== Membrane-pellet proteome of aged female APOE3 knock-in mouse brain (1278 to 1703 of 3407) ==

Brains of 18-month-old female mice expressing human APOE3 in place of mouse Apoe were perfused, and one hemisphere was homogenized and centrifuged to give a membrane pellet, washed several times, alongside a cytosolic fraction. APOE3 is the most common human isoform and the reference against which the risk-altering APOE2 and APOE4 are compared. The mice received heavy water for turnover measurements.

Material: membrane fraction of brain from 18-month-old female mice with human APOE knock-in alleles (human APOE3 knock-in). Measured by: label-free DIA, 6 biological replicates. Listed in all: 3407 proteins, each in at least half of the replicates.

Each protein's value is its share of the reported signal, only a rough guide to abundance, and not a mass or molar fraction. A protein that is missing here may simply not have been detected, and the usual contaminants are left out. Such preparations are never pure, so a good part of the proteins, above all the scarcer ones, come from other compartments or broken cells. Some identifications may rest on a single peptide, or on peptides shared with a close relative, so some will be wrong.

- Dstn, Destrin — 87 ppm
- Psmc1, 26S proteasome regulatory subunit 4 — 87 ppm
- Inpp5a, Inositol polyphosphate-5-phosphatase A — 87 ppm
- Tmed10, Transmembrane emp24 domain-containing protein 10 — 87 ppm
- Gsk3a, Glycogen synthase kinase-3 alpha — 87 ppm
- Coq6, Ubiquinone biosynthesis monooxygenase COQ6, mitochondrial — 87 ppm
- Anln, Anillin — 87 ppm
- Uqcc1, Ubiquinol-cytochrome c reductase complex assembly factor 1 — 87 ppm
- Ndel1, Nuclear distribution protein nudE-like 1 — 87 ppm
- Glod4, Glyoxalase domain-containing protein 4 — 87 ppm
- Nbea, Neurobeachin — 86 ppm
- Ncln, BOS complex subunit NCLN — 86 ppm
- Surf4, Surfeit locus protein 4 — 86 ppm
- Psma1, Proteasome subunit alpha type-1 — 86 ppm
- Cadps2, Calcium-dependent secretion activator 2 — 86 ppm, found in 5 of 6
- Cbr4, 3-oxoacyl-[acyl-carrier-protein] reductase — 86 ppm
- Tanc2, Protein TANC2 — 86 ppm
- Rps4x, Small ribosomal subunit protein eS4 — 86 ppm
- Gpx1, Glutathione peroxidase 1 — 86 ppm
- Anp32a, Acidic leucine-rich nuclear phosphoprotein 32 family member A — 86 ppm
- Lnpk, Endoplasmic reticulum junction formation protein lunapark — 86 ppm
- Lman1, Protein ERGIC-53 — 86 ppm
- Scn8a, Sodium channel protein type 8 subunit alpha — 85 ppm
- Emd, Emerin — 85 ppm
- Elavl2, ELAV-like protein 2 — 85 ppm
- Mpc1, Mitochondrial pyruvate carrier 1 — 85 ppm
- Asap1, Arf-GAP with SH3 domain, ANK repeat and PH domain-containing protein 1 — 85 ppm
- Ca8, Carbonic anhydrase-related protein — 85 ppm
- Ehd1, EH domain-containing protein 1 — 85 ppm
- Ogt, UDP-N-acetylglucosamine--peptide N-acetylglucosaminyltransferase 110 kDa subunit — 85 ppm
- Acot11, Acyl-coenzyme A thioesterase 11 — 85 ppm
- Snrpa, U1 small nuclear ribonucleoprotein A — 85 ppm
- Epn1, Epsin-1 — 84 ppm
- Ngef, Ephexin-1 — 84 ppm
- Rimbp2, RIMS-binding protein 2 — 84 ppm
- Ergic1, Endoplasmic reticulum-Golgi intermediate compartment protein 1 — 84 ppm
- Prrt3, Proline-rich transmembrane protein 3 — 84 ppm
- Gabarapl2, Gamma-aminobutyric acid receptor-associated protein-like 2 — 84 ppm
- Trap1, Heat shock protein 75 kDa, mitochondrial — 84 ppm
- Vps26a, Vacuolar protein sorting-associated protein 26A — 84 ppm
- Ruvbl1, RuvB-like 1 — 84 ppm
- Sf3b3, Splicing factor 3B subunit 3 — 84 ppm
- Srgap2, SLIT-ROBO Rho GTPase-activating protein 2 — 84 ppm
- Vcl, Vinculin — 83 ppm
- Exoc3, Exocyst complex component 3 — 83 ppm
- Nomo1, BOS complex subunit NOMO1 — 83 ppm
- Pgrmc2, Membrane-associated progesterone receptor component 2 — 83 ppm
- Ppp2r5e, Serine/threonine-protein phosphatase 2A 56 kDa regulatory subunit epsilon isoform — 83 ppm
- Twf2, Twinfilin-2 — 83 ppm
- Rab11fip5, Rab11 family-interacting protein 5 — 83 ppm
- Adam11, Disintegrin and metalloproteinase domain-containing protein 11 — 83 ppm
- Rasal1, RasGAP-activating-like protein 1 — 83 ppm
- Fah, Fumarylacetoacetase — 83 ppm
- Tbc1d10b, TBC1 domain family member 10B — 83 ppm
- Ptpn5, Tyrosine-protein phosphatase non-receptor type 5 — 83 ppm
- Psma6, Proteasome subunit alpha type-6 — 82 ppm
- Calcoco1, Calcium-binding and coiled-coil domain-containing protein 1 — 82 ppm
- Pgm2l1, Glucose 1,6-bisphosphate synthase — 82 ppm
- Ptbp2, Polypyrimidine tract-binding protein 2 — 82 ppm
- Tspan2, Tetraspanin-2 — 82 ppm
- Map1s, Microtubule-associated protein 1S — 82 ppm
- Agap1, Arf-GAP with GTPase, ANK repeat and PH domain-containing protein 1 — 82 ppm
- Bcs1l, Mitochondrial chaperone BCS1 — 82 ppm
- Abcb7, Iron-sulfur clusters transporter ABCB7, mitochondrial — 82 ppm
- Plxna4, Plexin-A4 — 82 ppm
- Ufm1, Ubiquitin-fold modifier 1 — 82 ppm, found in 3 of 6
- Epha4, Ephrin type-A receptor 4 — 82 ppm
- Ube2l3, Ubiquitin-conjugating enzyme E2 L3 — 82 ppm
- Llgl1, Lethal(2) giant larvae protein homolog 1 — 81 ppm
- Psmb6, Proteasome subunit beta type-6 — 81 ppm
- Nptxr, Neuronal pentraxin receptor — 81 ppm
- Mapk8ip3, C-Jun-amino-terminal kinase-interacting protein 3 — 81 ppm
- Ptges2, Prostaglandin E synthase 2 — 81 ppm
- Elavl4, ELAV-like protein 4 — 81 ppm
- Rab8b, Ras-related protein Rab-8B — 81 ppm
- Dlgap3, Disks large-associated protein 3 — 81 ppm
- Lrrc4b, Leucine-rich repeat-containing protein 4B — 81 ppm
- Nme2, Nucleoside diphosphate kinase B — 81 ppm
- Copa, Coatomer subunit alpha — 81 ppm
- Aars1, Alanine--tRNA ligase, cytoplasmic — 81 ppm
- Itsn1, Intersectin-1 — 81 ppm
- Prpsap2, Phosphoribosyl pyrophosphate synthase-associated protein 2 — 81 ppm
- Exog, Nuclease EXOG, mitochondrial — 81 ppm
- Pa2g4, Proliferation-associated protein 2G4 — 81 ppm
- Elmo2, Engulfment and cell motility protein 2 — 81 ppm
- Ivd, Isovaleryl-CoA dehydrogenase, mitochondrial — 81 ppm
- Dpysl5, Dihydropyrimidinase-related protein 5 — 81 ppm
- Wasf3, Actin-binding protein WASF3 — 80 ppm
- Tpbg, Trophoblast glycoprotein — 80 ppm, found in 3 of 6
- Nup133, Nuclear pore complex protein Nup133 — 80 ppm
- Ptpa, Serine/threonine-protein phosphatase 2A activator — 80 ppm
- Kcnd2, A-type voltage-gated potassium channel KCND2 — 80 ppm
- Cacnb4, Voltage-dependent L-type calcium channel subunit beta-4 — 80 ppm
- Oxr1, Oxidation resistance protein 1 — 80 ppm
- Lamtor1, Ragulator complex protein LAMTOR1 — 80 ppm
- Arl8a, ADP-ribosylation factor-like protein 8A — 80 ppm
- C2cd2l, Phospholipid transfer protein C2CD2L — 80 ppm
- Dst, Dystonin — 80 ppm
- Rab5b, Ras-related protein Rab-5B — 79 ppm
- Arhgef2, Rho guanine nucleotide exchange factor 2 — 79 ppm
- Mpp1, 55 kDa erythrocyte membrane protein — 79 ppm
- Hadh, Hydroxyacyl-coenzyme A dehydrogenase, mitochondrial — 79 ppm
- Dbt, Lipoamide acyltransferase component of branched-chain alpha-keto acid dehydrogenase complex, mitochondrial — 79 ppm
- Kcna4, Potassium voltage-gated channel subfamily A member 4 — 79 ppm
- Arfgef3, Brefeldin A-inhibited guanine nucleotide-exchange protein 3 — 79 ppm
- Cyld, Ubiquitin carboxyl-terminal hydrolase CYLD — 79 ppm
- Slc7a14, Solute carrier family 7 member 14 — 79 ppm
- Gpsm1, G-protein-signaling modulator 1 — 79 ppm
- Ahcy, Adenosylhomocysteinase — 79 ppm
- Vps18, Vacuolar protein sorting-associated protein 18 homolog — 79 ppm
- Kcnj10, ATP-sensitive inward rectifier potassium channel 10 — 78 ppm
- Rpl3, Large ribosomal subunit protein uL3 — 78 ppm
- Psmd13, 26S proteasome non-ATPase regulatory subunit 13 — 78 ppm
- Nova1, RNA-binding protein Nova-1 — 78 ppm
- Fgf12, Fibroblast growth factor 12 — 78 ppm
- Pfkl, ATP-dependent 6-phosphofructokinase, liver type — 78 ppm
- Pdia4, Protein disulfide-isomerase A4 — 78 ppm
- Cse1l, Exportin-2 — 78 ppm
- Pdk2, [Pyruvate dehydrogenase (acetyl-transferring)] kinase isozyme 2, mitochondrial — 77 ppm
- C1qc, Complement C1q subcomponent subunit C — 77 ppm
- Ablim1, Actin-binding LIM protein 1 — 77 ppm
- Elmod1, ELMO domain-containing protein 1 — 77 ppm
- mt-Nd2, NADH-ubiquinone oxidoreductase chain 2 — 77 ppm
- Prmt8, Protein arginine N-methyltransferase 8 — 77 ppm
- Marcks, Myristoylated alanine-rich C-kinase substrate — 77 ppm
- Pkp4, Plakophilin-4 — 77 ppm
- Itgb1, Integrin beta-1 — 77 ppm
- Aldh7a1, Alpha-aminoadipic semialdehyde dehydrogenase — 77 ppm
- Sf1, Splicing factor 1 — 76 ppm
- Mrrf, Ribosome-recycling factor, mitochondrial — 76 ppm
- Tinagl1, Tubulointerstitial nephritis antigen-like — 76 ppm
- Rapgef2, Rap guanine nucleotide exchange factor 2 — 76 ppm
- Ppp3cc, Serine/threonine-protein phosphatase 2B catalytic subunit gamma isoform — 76 ppm, found in 4 of 6
- Rab21, Ras-related protein Rab-21 — 76 ppm
- Emc1, ER membrane protein complex subunit 1 — 76 ppm
- Stim1, Stromal interaction molecule 1 — 76 ppm
- Nckipsd, NCK-interacting protein with SH3 domain — 76 ppm
- Prpf19, Pre-mRNA-processing factor 19 — 76 ppm
- Rab35, Ras-related protein Rab-35 — 76 ppm
- Krt8, Keratin, type II cytoskeletal 8 — 76 ppm
- Col1a1, Collagen alpha-1(I) chain — 76 ppm
- Slc30a9, Proton-coupled zinc antiporter SLC30A9, mitochondrial — 76 ppm
- Rbm3, RNA-binding protein 3 — 75 ppm
- Cacna2d3, Voltage-dependent calcium channel subunit alpha-2/delta-3 — 75 ppm
- Ubqln1, Ubiquilin-1 — 75 ppm
- Hdac11, Histone deacetylase 11 — 75 ppm
- Arfgap2, ADP-ribosylation factor GTPase-activating protein 2 — 75 ppm
- Ddx6, Probable ATP-dependent RNA helicase DDX6 — 75 ppm
- Prr7, Proline-rich protein 7 — 75 ppm
- Lactb, Serine beta-lactamase-like protein LACTB, mitochondrial — 75 ppm
- Cdc37, Hsp90 co-chaperone Cdc37 — 75 ppm
- Ncstn, Nicastrin — 75 ppm
- Cd99l2, CD99 antigen-like protein 2 — 75 ppm
- Map2k1, Dual specificity mitogen-activated protein kinase kinase 1 — 75 ppm
- Rbfox1, RNA binding protein fox-1 homolog 1 — 75 ppm
- Agap2, Arf-GAP with GTPase, ANK repeat and PH domain-containing protein 2 — 75 ppm
- Htra2, Serine protease HTRA2, mitochondrial — 75 ppm
- Cab39, Calcium-binding protein 39 — 75 ppm
- Vamp7, Vesicle-associated membrane protein 7 — 74 ppm
- M6pr, Cation-dependent mannose-6-phosphate receptor — 74 ppm
- Nif3l1, NIF3-like protein 1 — 74 ppm
- Tspan7, Tetraspanin-7 — 74 ppm
- Pdk1, [Pyruvate dehydrogenase (acetyl-transferring)] kinase isozyme 1, mitochondrial — 74 ppm
- Pgs1, CDP-diacylglycerol--glycerol-3-phosphate 3-phosphatidyltransferase, mitochondrial — 74 ppm
- Usp9x, Ubiquitin carboxyl-terminal hydrolase 9X — 74 ppm
- Mccc1, Methylcrotonoyl-CoA carboxylase subunit alpha, mitochondrial — 74 ppm
- Arfgap1, ADP-ribosylation factor GTPase-activating protein 1 — 74 ppm
- Kiaa1549, UPF0606 protein KIAA1549 — 74 ppm
- Eif4a1, Eukaryotic initiation factor 4A-I — 74 ppm
- Acadm, Medium-chain specific acyl-CoA dehydrogenase, mitochondrial — 74 ppm
- Mapk10, Mitogen-activated protein kinase 10 — 74 ppm
- Cotl1, Coactosin-like protein — 74 ppm
- Rps24, Small ribosomal subunit protein eS24 — 74 ppm
- Them6, Protein THEM6 — 74 ppm
- Emc7, Endoplasmic reticulum membrane protein complex subunit 7 — 74 ppm
- Grid2, Glutamate receptor ionotropic, delta-2 — 74 ppm
- Tpp1, Tripeptidyl-peptidase 1 — 74 ppm
- Dhodh, Dihydroorotate dehydrogenase (quinone), mitochondrial — 74 ppm
- Scai, Protein SCAI — 74 ppm
- Entpd2, Ectonucleoside triphosphate diphosphohydrolase 2 — 74 ppm
- Phyhip, Phytanoyl-CoA hydroxylase-interacting protein — 74 ppm, found in 5 of 6
- Txnl1, Thioredoxin-like protein 1 — 74 ppm
- Rab33b, Ras-related protein Rab-33B — 73 ppm
- Mmut, Methylmalonyl-CoA mutase, mitochondrial — 73 ppm
- Ppp2r5a, Serine/threonine-protein phosphatase 2A 56 kDa regulatory subunit alpha isoform — 73 ppm, found in 3 of 6
- Srgap3, SLIT-ROBO Rho GTPase-activating protein 3 — 73 ppm
- Tpp2, Tripeptidyl-peptidase 2 — 73 ppm
- Nudcd3, NudC domain-containing protein 3 — 73 ppm, found in 5 of 6
- Pde1b, Dual specificity calcium/calmodulin-dependent 3',5'-cyclic nucleotide phosphodiesterase 1B — 73 ppm
- Hycc2, Hyccin 2 — 73 ppm
- Ppp2r5c, Serine/threonine-protein phosphatase 2A 56 kDa regulatory subunit gamma isoform — 73 ppm
- Nop56, Nucleolar protein 56 — 73 ppm
- Pitpnm2, Membrane-associated phosphatidylinositol transfer protein 2 — 73 ppm
- Wars1, Tryptophan--tRNA ligase, cytoplasmic — 73 ppm
- Ryr2, Ryanodine receptor 2 — 73 ppm
- Rnps1, RNA-binding protein with serine-rich domain 1 — 73 ppm
- Bag6, Large proline-rich protein BAG6 — 73 ppm
- Cacna1a, Voltage-dependent P/Q-type calcium channel subunit alpha-1A — 73 ppm
- Tpd52, Tumor protein D52 — 73 ppm
- Fmn2, Formin-2 — 73 ppm
- Flna, Filamin-A — 73 ppm
- Eif2s1, Eukaryotic translation initiation factor 2 subunit 1 — 72 ppm
- Lpgat1, Acyl-CoA:lysophosphatidylglycerol acyltransferase 1 — 72 ppm
- Snap23, Synaptosomal-associated protein 23 — 72 ppm
- Epb41, Protein 4.1 — 72 ppm
- Gnl1, Guanine nucleotide-binding protein-like 1 — 72 ppm
- Rps20, Small ribosomal subunit protein uS10 — 72 ppm
- Vars1, Valine--tRNA ligase — 72 ppm
- Purb, Transcriptional regulator protein Pur-beta — 72 ppm
- Acadvl, Very long-chain specific acyl-CoA dehydrogenase, mitochondrial — 72 ppm
- Prkca, Protein kinase C alpha type — 72 ppm
- Srsf2, Serine/arginine-rich splicing factor 2 — 72 ppm
- Stum, Protein stum homolog — 72 ppm
- Psmc2, 26S proteasome regulatory subunit 7 — 72 ppm
- Ddt, D-dopachrome decarboxylase — 72 ppm
- Timm29, Mitochondrial import inner membrane translocase subunit Tim29 — 72 ppm
- Cyp46a1, Cholesterol 24-hydroxylase — 72 ppm
- Dgkz, Diacylglycerol kinase zeta — 71 ppm
- Acot2, Acyl-coenzyme A thioesterase 2, mitochondrial — 71 ppm
- Prkar2a, cAMP-dependent protein kinase type II-alpha regulatory subunit — 71 ppm
- Cndp2, Cytosolic non-specific dipeptidase — 71 ppm
- Fubp1, Far upstream element-binding protein 1 — 71 ppm
- Rapgef4, Rap guanine nucleotide exchange factor 4 — 71 ppm
- Aldh3a2, Aldehyde dehydrogenase family 3 member A2 — 71 ppm
- Nsfl1c, NSFL1 cofactor p47 — 71 ppm
- Fxr1, RNA-binding protein FXR1 — 71 ppm
- Snta1, Alpha-1-syntrophin — 71 ppm
- Dip2b, Disco-interacting protein 2 homolog B — 71 ppm
- Gpc1, Glypican-1 — 71 ppm
- Hmgcl, Hydroxymethylglutaryl-CoA lyase, mitochondrial — 71 ppm
- Ralgapb, Ral GTPase-activating protein subunit beta — 71 ppm
- Acsf2, Medium-chain acyl-CoA ligase ACSF2, mitochondrial — 71 ppm
- Smap2, Stromal membrane-associated protein 2 — 70 ppm
- Cdc42ep4, Cdc42 effector protein 4 — 70 ppm
- Dbnl, Drebrin-like protein — 70 ppm
- Dnajb2, DnaJ homolog subfamily B member 2 — 70 ppm
- Csnk1d, Casein kinase I isoform delta — 70 ppm
- Tpm4, Tropomyosin alpha-4 chain — 70 ppm
- Fmnl2, Formin-like protein 2 — 70 ppm
- Cacng8, Voltage-dependent calcium channel gamma-8 subunit — 70 ppm
- Ak5, Adenylate kinase isoenzyme 5 — 70 ppm
- Dync1li2, Cytoplasmic dynein 1 light intermediate chain 2 — 70 ppm
- Cttnbp2, Cortactin-binding protein 2 — 70 ppm
- Bcat1, Branched-chain-amino-acid aminotransferase, cytosolic — 70 ppm
- Naxe, NAD(P)H-hydrate epimerase — 70 ppm
- Pgm1, Phosphoglucomutase-1 — 70 ppm
- Fgf1, Fibroblast growth factor 1 — 70 ppm
- Rab12, Ras-related protein Rab-12 — 70 ppm
- Slc24a4, Sodium/potassium/calcium exchanger 4 — 69 ppm
- Acp1, Low molecular weight phosphotyrosine protein phosphatase — 69 ppm
- Nwd2, NACHT and WD repeat domain-containing protein 2 — 69 ppm
- Hcn1, Potassium/sodium hyperpolarization-activated cyclic nucleotide-gated channel 1 — 69 ppm
- Dagla, Diacylglycerol lipase-alpha — 69 ppm
- Rpl5, Large ribosomal subunit protein uL18 — 69 ppm
- Mpp3, MAGUK p55 subfamily member 3 — 69 ppm
- Eipr1, EARP and GARP complex-interacting protein 1 — 69 ppm
- Ssr1, Translocon-associated protein subunit alpha — 69 ppm
- Sipa1l1, Signal-induced proliferation-associated 1-like protein 1 — 69 ppm
- Nedd4l, E3 ubiquitin-protein ligase NEDD4-like — 69 ppm
- Has1, Hyaluronan synthase 1 — 69 ppm, found in 3 of 6
- Rpl10, Large ribosomal subunit protein uL16 — 69 ppm
- Aifm3, Apoptosis-inducing factor 3 — 69 ppm
- Usp14, Ubiquitin carboxyl-terminal hydrolase 14 — 69 ppm
- C1qa, Complement C1q subcomponent subunit A — 69 ppm
- Mrpl12, Large ribosomal subunit protein bL12m — 69 ppm
- Myh11, Myosin-11 — 69 ppm
- Glrx3, Glutaredoxin-3 — 68 ppm
- Me2, NAD-dependent malic enzyme, mitochondrial — 68 ppm
- Rgs7bp, Regulator of G-protein signaling 7-binding protein — 68 ppm
- Elfn2, Protein phosphatase 1 regulatory subunit 29 — 68 ppm
- Chchd2, Coiled-coil-helix-coiled-coil-helix domain-containing protein 2 — 68 ppm
- Slc12a6, Solute carrier family 12 member 6 — 68 ppm
- Abr, Active breakpoint cluster region-related protein — 68 ppm
- Ftl1, Ferritin light chain 1 — 68 ppm
- Abl2, Tyrosine-protein kinase ABL2 — 68 ppm
- Letmd1, LETM1 domain-containing protein 1 — 68 ppm
- Msn, Moesin — 68 ppm
- Tmx3, Protein disulfide-isomerase TMX3 — 68 ppm
- Serpinb1a, Leukocyte elastase inhibitor A — 68 ppm
- Strn3, Striatin-3 — 68 ppm
- Gad2, Glutamate decarboxylase 2 — 68 ppm
- Ptrh2, Peptidyl-tRNA hydrolase 2, mitochondrial — 68 ppm
- Faf2, FAS-associated factor 2 — 68 ppm
- Sf3b2, Splicing factor 3B subunit 2 — 68 ppm
- Gprc5b, G-protein coupled receptor family C group 5 member B — 68 ppm
- Smap1, Stromal membrane-associated protein 1 — 67 ppm
- Agap3, Arf-GAP with GTPase, ANK repeat and PH domain-containing protein 3 — 67 ppm
- Fsd1, Fibronectin type III and SPRY domain-containing protein 1 — 67 ppm
- Snph, Syntaphilin — 67 ppm
- Ppm1h, Protein phosphatase 1H — 67 ppm
- Ttyh3, Protein tweety homolog 3 — 67 ppm
- Ndrg4, Protein NDRG4 — 67 ppm
- Pdpk1, 3-phosphoinositide-dependent protein kinase 1 — 67 ppm
- Clu, Clusterin — 67 ppm
- Nap1l4, Nucleosome assembly protein 1-like 4 — 67 ppm
- Adck1, AarF domain-containing protein kinase 1 — 67 ppm
- Sars2, Serine--tRNA ligase, mitochondrial — 67 ppm
- Map7d2, MAP7 domain-containing protein 2 — 67 ppm
- Cpt2, Carnitine O-palmitoyltransferase 2, mitochondrial — 66 ppm
- Emc3, ER membrane protein complex subunit 3 — 66 ppm
- Ppp2ca, Serine/threonine-protein phosphatase 2A catalytic subunit alpha isoform — 66 ppm, found in 3 of 6
- Gars1, Glycine--tRNA ligase — 66 ppm
- Dek, Protein DEK — 66 ppm
- Sp9, Transcription factor Sp9 — 66 ppm, found in 3 of 6
- Gng7, Guanine nucleotide-binding protein G(I)/G(S)/G(O) subunit gamma-7 — 66 ppm
- Dctn4, Dynactin subunit 4 — 66 ppm
- Rab3gap2, Rab3 GTPase-activating protein non-catalytic subunit — 66 ppm
- Esyt1, Extended synaptotagmin-1 — 66 ppm
- Dhrs4, Dehydrogenase/reductase SDR family member 4 — 66 ppm
- Tjp1, Tight junction protein 1 — 66 ppm
- Ethe1, Persulfide dioxygenase ETHE1, mitochondrial — 66 ppm
- Acox1, Peroxisomal acyl-coenzyme A oxidase 1 — 66 ppm
- Tamm41, Phosphatidate cytidylyltransferase, mitochondrial — 66 ppm
- Capns1, Calpain small subunit 1 — 66 ppm
- Pcyox1l, Prenylcysteine oxidase 1-like — 66 ppm
- Armc6, Armadillo repeat-containing protein 6 — 66 ppm
- Afdn, Afadin — 66 ppm
- Pdp1, [Pyruvate dehydrogenase [acetyl-transferring]]-phosphatase 1, mitochondrial — 66 ppm
- Clvs1, Clavesin-1 — 66 ppm
- Pdcd6ip, Programmed cell death 6-interacting protein — 66 ppm
- Hsdl1, Inactive hydroxysteroid dehydrogenase-like protein 1 — 66 ppm
- Dnaja1, DnaJ homolog subfamily A member 1 — 66 ppm
- Necab2, N-terminal EF-hand calcium-binding protein 2 — 66 ppm
- Scn4b, Sodium channel regulatory subunit beta-4 — 66 ppm
- Rptor, Regulatory-associated protein of mTOR — 66 ppm
- Igsf21, Immunoglobulin superfamily member 21 — 66 ppm
- Ptp4a1, Protein tyrosine phosphatase type IVA 1 — 66 ppm
- Txnrd2, Thioredoxin reductase 2, mitochondrial — 65 ppm
- Ipo5, Importin-5 — 65 ppm
- Suclg2, Succinate--CoA ligase [GDP-forming] subunit beta, mitochondrial — 65 ppm
- Astn1, Astrotactin-1 — 65 ppm
- Psmd14, 26S proteasome non-ATPase regulatory subunit 14 — 65 ppm
- Ermp1, Endoplasmic reticulum metallopeptidase 1 — 65 ppm
- Mtss2, Protein MTSS 2 — 65 ppm
- Folh1, Glutamate carboxypeptidase 2 — 65 ppm
- Cavin1, Caveolae-associated protein 1 — 65 ppm
- Gps1, COP9 signalosome complex subunit 1 — 65 ppm
- Mrps34, Small ribosomal subunit protein mS34 — 65 ppm
- Rims3, Regulating synaptic membrane exocytosis protein 3 — 65 ppm
- F3, Tissue factor — 65 ppm
- Hdhd2, Haloacid dehalogenase-like hydrolase domain-containing protein 2 — 65 ppm
- Mapre3, Microtubule-associated protein RP/EB family member 3 — 65 ppm
- Eps15, Epidermal growth factor receptor substrate 15 — 65 ppm
- Ruvbl2, RuvB-like 2 — 65 ppm
- Akr1a1, Aldo-keto reductase family 1 member A1 — 65 ppm
- Wipf3, WAS/WASL-interacting protein family member 3 — 65 ppm
- Ly6h, Lymphocyte antigen 6H — 65 ppm
- Trappc3, Trafficking protein particle complex subunit 3 — 65 ppm
- Selenot, Thioredoxin reductase-like selenoprotein T — 65 ppm
- Nectin1, Nectin-1 — 65 ppm
- Rbm25, RNA-binding protein 25 — 65 ppm
- Pafah1b3, Platelet-activating factor acetylhydrolase IB subunit alpha1 — 64 ppm
- Psmb4, Proteasome subunit beta type-4 — 64 ppm
- Tmx1, Thioredoxin-related transmembrane protein 1 — 64 ppm
- Trp53i11, Tumor protein p53-inducible protein 11 — 64 ppm
- Xpo1, Exportin-1 — 64 ppm
- Abcf1, ATP-binding cassette sub-family F member 1 — 64 ppm
- Rap2c, Ras-related protein Rap-2c — 64 ppm
- Ap3d1, AP-3 complex subunit delta-1 — 64 ppm
- Itm2b, Integral membrane protein 2B — 64 ppm
- Inpp4a, Inositol polyphosphate-4-phosphatase type I A — 64 ppm
- Chmp4c, Charged multivesicular body protein 4c — 64 ppm, found in 5 of 6
- Ap1m1, AP-1 complex subunit mu-1 — 64 ppm
- Tmem163, Transmembrane protein 163 — 64 ppm
- Micu3, Calcium uptake protein 3, mitochondrial — 64 ppm
- Slc20a2, Sodium-dependent phosphate transporter 2 — 64 ppm
- Ptpmt1, Phosphatidylglycerophosphatase and protein-tyrosine phosphatase 1 — 64 ppm
- Ranbp2, E3 SUMO-protein ligase RanBP2 — 63 ppm
- Piwil1, Piwi-like protein 1 — 63 ppm, found in 3 of 6
- Atp6ap2, Renin receptor — 63 ppm
- Dars1, Aspartate--tRNA ligase, cytoplasmic — 63 ppm
- Acta1, Actin, alpha skeletal muscle — 63 ppm
- Vac14, Protein VAC14 homolog — 63 ppm
- Timm8a1, Mitochondrial import inner membrane translocase subunit Tim8 A — 63 ppm, found in 3 of 6
- Smpd3, Sphingomyelin phosphodiesterase 3 — 63 ppm
- Myo6, Unconventional myosin-VI — 63 ppm
- Dhrs7b, Dehydrogenase/reductase SDR family member 7B — 63 ppm
- Psma5, Proteasome subunit alpha type-5 — 63 ppm
- Exoc7, Exocyst complex component 7 — 63 ppm
- Scamp4, Secretory carrier-associated membrane protein 4 — 63 ppm
- Dnajb1, DnaJ homolog subfamily B member 1 — 63 ppm
- Hmgb1, High mobility group protein B1 — 63 ppm
- Dusp15, Dual specificity protein phosphatase 15 — 63 ppm
- Srr, Serine racemase — 63 ppm
- Cdc42ep1, Cdc42 effector protein 1 — 63 ppm
- Uba6, Ubiquitin-like modifier-activating enzyme 6 — 63 ppm, found in 3 of 6
- Adcy9, Adenylate cyclase type 9 — 63 ppm
- Itgav, Integrin alpha-V — 62 ppm
- Snap29, Synaptosomal-associated protein 29 — 62 ppm
- Ppt1, Palmitoyl-protein thioesterase 1 — 62 ppm
- Pin1, Peptidyl-prolyl cis-trans isomerase NIMA-interacting 1 — 62 ppm
- Dgki, Diacylglycerol kinase iota — 62 ppm
- Ptpn11, Tyrosine-protein phosphatase non-receptor type 11 — 62 ppm
- Srsf10, Serine/arginine-rich splicing factor 10 — 62 ppm
- Grin2a, Glutamate receptor ionotropic, NMDA 2A — 62 ppm
- Lpcat4, Lysophospholipid acyltransferase LPCAT4 — 62 ppm
- Bcam, Basal cell adhesion molecule — 62 ppm
- Rpl19, Large ribosomal subunit protein eL19 — 62 ppm
- Ighm, Immunoglobulin heavy constant mu — 62 ppm
- Tfam, Transcription factor A, mitochondrial — 62 ppm
- Trim28, Transcription intermediary factor 1-beta — 62 ppm
- Lancl1, Glutathione S-transferase LANCL1 — 62 ppm
- Isca2, Iron-sulfur cluster assembly 2 homolog, mitochondrial — 61 ppm
- Cpe, Carboxypeptidase E — 61 ppm
- Kif5c, Kinesin heavy chain isoform 5C — 61 ppm
- Ppme1, Protein phosphatase methylesterase 1 — 61 ppm
- Psmc4, 26S proteasome regulatory subunit 6B — 61 ppm
- Mprip, Myosin phosphatase Rho-interacting protein — 61 ppm
- Dlgap1, Disks large-associated protein 1 — 61 ppm
- Tra2a, Transformer-2 protein homolog alpha — 61 ppm
- Snrnp200, U5 small nuclear ribonucleoprotein 200 kDa helicase — 61 ppm
- Dhx15, ATP-dependent RNA helicase DHX15 — 61 ppm
- Tomm40l, Mitochondrial import receptor subunit TOM40B — 61 ppm
- Arhgap21, Rho GTPase-activating protein 21 — 61 ppm
- Aldh1b1, Aldehyde dehydrogenase X, mitochondrial — 60 ppm
- Arhgap23, Rho GTPase-activating protein 23 — 60 ppm
- Mark1, Serine/threonine-protein kinase MARK1 — 60 ppm
- Ptk2b, Protein-tyrosine kinase 2-beta — 60 ppm
- Cltb, Clathrin light chain B — 60 ppm
- Pabpn1, Polyadenylate-binding protein 2 — 60 ppm
- Pgls, 6-phosphogluconolactonase — 60 ppm
- Tecpr1, Tectonin beta-propeller repeat-containing protein 1 — 60 ppm
- Stx6, Syntaxin-6 — 60 ppm
- Cfl2, Cofilin-2 — 60 ppm
- Ap3m2, AP-3 complex subunit mu-2 — 60 ppm
- Mlc1, Membrane protein MLC1 — 60 ppm